Title: HCF136 – Photosystem II stability/assembly factor HCF136, chloroplastic in Oryza sativa

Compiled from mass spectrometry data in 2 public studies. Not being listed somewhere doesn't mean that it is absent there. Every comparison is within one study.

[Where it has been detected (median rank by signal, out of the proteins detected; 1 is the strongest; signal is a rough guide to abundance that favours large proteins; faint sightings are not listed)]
- seedling — #520 of 4200 (1 study)
- shoot — #680 of 4300 (1 study)
- shoot (Oryza sativa with Rhizoctonia solani) — #690 of 4300 (1 study)

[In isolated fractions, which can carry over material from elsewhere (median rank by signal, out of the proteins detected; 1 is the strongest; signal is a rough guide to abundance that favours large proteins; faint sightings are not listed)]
- shoot, extracellular vesicles (Oryza sativa with Rhizoctonia solani) — #620 of 3300 (1 study)
- shoot, extracellular vesicles — #800 of 3900 (1 study)

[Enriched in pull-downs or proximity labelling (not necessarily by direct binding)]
- pull-downs from native extracts of 2-week-old rice seedlings | pull-down from GPX1-overexpressing line vs wild type | 3.4x (n=3)